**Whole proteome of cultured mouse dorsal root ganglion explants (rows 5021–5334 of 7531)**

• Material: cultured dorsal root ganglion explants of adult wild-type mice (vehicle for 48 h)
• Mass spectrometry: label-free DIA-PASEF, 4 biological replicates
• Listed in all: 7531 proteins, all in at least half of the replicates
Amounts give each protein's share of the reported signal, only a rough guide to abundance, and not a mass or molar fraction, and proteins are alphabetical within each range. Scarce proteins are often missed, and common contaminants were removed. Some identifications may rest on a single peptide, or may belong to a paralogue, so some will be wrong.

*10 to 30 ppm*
• Abcc4
• Abhd13
• Abhd17b
• Abl2
• Acap2
• Acbd6
• Actr3b
• Adam15
• Adgrl3
• Aifm2
• Aig1
• Akap8
• Angel2
• Ankrd13a
• Ap3m2
• Apbb1
• Arhgap12
• Arhgap19
• Arhgap22
• Arhgap24
• Arhgap31
• Arhgef18
• Arrdc1
• Atg2a
• B3galt6
• Babam2
• Baz1b
• Bccip
• Bet1
• Bloc1s4
• Btbd1
• Ca14
• Cant1
• Casp1
• Casp9
• Cbr2
• Cd36
• Cd38
• Cd99l2
• Cdc42ep2
• Cdk17
• Celf4
• Ces1c
• Cfap20
• Chd8
• Chn1
• Chst2
• Ciao2b
• Cic
• Clcn4
• Clcn5
• Clstn3
• Cmtm4
• Cnnm4
• Coa3
• Cox4i2
• Cpne8
• Crlf3
• Crocc
• Ctr9
• Ctu2
• Cyb5r4
• Dcaf1
• Dcun1d5
• Dennd4c
• Dgkq
• Dhh
• Dnah2
• Dnlz
• Dock4
• Dolpp1
• Dpf2
• Dpp4
• Dstyk
• Ebna1bp2
• EEF1AKNMT
• Egfl8
• Egfr
• Eif2s3y
• Elp6
• Emcn
• Ephb2
• Epn3
• Ero1b
• Evi5
• Exosc5
• Fbln1
• Fbxo30
• Fchsd2
• Fgfr1
• Fkbp11
• Fmo5
• Foxk1
• Foxred1
• Frg1
• Fut11
• Fxyd5
• Gabpa
• Gfer
• Ggh
• Gid8
• Gnl3l
• Gpam
• Gpatch8
• Gpc6
• Gpkow
• Gprc5b
• Grwd1
• Gtf2a2
• Gtf3c1
• Gtf3c5
• Hacl1
• Hax1
• Hck
• Hddc2
• Heatr3
• Hivep2
• Hnmt
• Hpf1
• Ifitm2
• Ikbkb
• Ipo13
• Ipo8
• Jakmip1
• Jph3
• Kcnq2
• Kctd8
• Kdm5c
• Khnyn
• Klhl22
• Klhl9
• Lama1
• Lcat
• Lmbrd2
• Lrba
• Luc7l
• Lyrm1
• Mad2l1bp
• Man2a1
• Manea
• Map2k7
• Mapk8ip2
• Mapkapk2
• Mark4
• Mctp1
• Mcur1
• Me3
• Megf8
• Mfap4
• Mid1ip1
• Mief1
• Mki67
• Mlkl
• Mospd1
• Mrpl53
• Mrps24
• Msh2
• Msto1
• Mtfmt
• Mtfp1
• Mtss2
• Mug2
• Mvb12b
• Myo9a
• Nacc1
• Ncbp2
• Ndc1
• Ndufa3
• Nfya
• Nipal3
• Noa1
• Nop16
• Nubpl
• Nudt7
• Ophn1
• Osbpl11
• Osbpl2
• Paat
• Palm2
• Parm1
• Parp9
• Patl1
• Paxbp1
• Pcolce
• Pdgfrb
• Pex13
• Phkb
• Pick1
• Piezo2
• Pitpnm1
• Pja1
• Pld1
• Plin4
• Plxnd1
• Pomt2
• Ppcs
• Ppm1j
• Ppp4r3a
• Ppp4r4
• Proc
• Psmg1
• Pter
• Ptpdc1
• Pts
• Pum2
• Rab13
• Rac3
• Rap2c
• Rapgef2
• Rasip1
• Rbck1
• Rbm42
• Rcor1
• Rell1
• Rftn2
• Rims3
• Ripor1
• Rmnd5a
• Rnf11
• Rnf123
• Rnf130
• Rnf213
• Robo2
• Rprd2
• Rps6ka2
• Rrp1
• Safb2
• Scarb1
• Scn3b
• Serinc3
• Serpina10
• Serpinb5
• Sh2b1
• Shh
• Sipa1
• Slc25a18
• Slc26a11
• Slc2a6
• Slc30a1
• Slc35b4
• Slc38a1
• Slc43a3
• Slc49a4
• Slc6a11
• Slc6a17
• Slc7a6os
• Smarca2
• Smarcd2
• Smpd2
• Snrnp27
• Sort1
• Srp9
• St3gal6
• Stambp
• Stim2
• Stk32c
• Stk38
• Ston1
• Svil
• Sytl3
• Szrd1
• Tbc1d24
• Tbck
• Tbl1xr1
• Tbl3
• Telo2
• Thnsl2
• Thoc1
• Thoc5
• Tkfc
• Tle3
• Tmem135
• Tmem163
• Tmem231
• Tmub1
• Tomm6
• Tor1a
• Tpcn1
• Tpmt
• Trmt1
• Trmt2a
• Tsc2
• Tspyl4
• Tssc4
• Tstd3
• Ttc19
• Ttc21b
• Ttc3
• Ttc39c
• Ube3b
• Ulk3
• Unc93b1
• Usp15
• Usp20
• Usp34
• Utp18
• Vars2
• Vcan
• Virma
• Vps8
• Vrk1
• Wars2
• Wasf1
• Washc3
• Wdr12
• Wdr41
• Wdr43
• Wdr54
• Wwp1
• Ypel5
• Zfyve27
• Zmiz1
• Znf704
• Zup1